**FA 19:2**

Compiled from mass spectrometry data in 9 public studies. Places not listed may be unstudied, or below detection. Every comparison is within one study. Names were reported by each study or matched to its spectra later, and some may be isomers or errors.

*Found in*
blood serum (Mus musculus) [3 studies]
feces (Mus musculus) [2 studies]
amniotic fluid (Homo sapiens) [1 study]
adrenal gland (Mus musculus) [1 study]
brown adipose tissue (Mus musculus) [1 study]
ear skin (Mus musculus) [1 study]
kidney (Mus musculus) [1 study]
small intestine (Mus musculus) [1 study]
white adipose tissue (Mus musculus) [1 study]
blood plasma (Mus musculus) [1 study]
feces (Mus musculus with Limosilactobacillus reuteri) [1 study]
extensor digitorum longus muscle (Mus musculus) [1 study]
soleus muscle (Mus musculus) [1 study]
blood plasma (Rattus norvegicus) [1 study]

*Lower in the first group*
serum of adult male CD2F1 mice bearing C26 colon carcinoma tumors; ad libitum vs isocaloric feeding, both non-cachectic C26: 2.7× (n=10)
feces of female C57BL/6J mice bearing subcutaneous tumors; high-cellulose purified diet with 8% inulin vs low-fiber purified diet, both with anti-PD-1: 2.2× (n=6)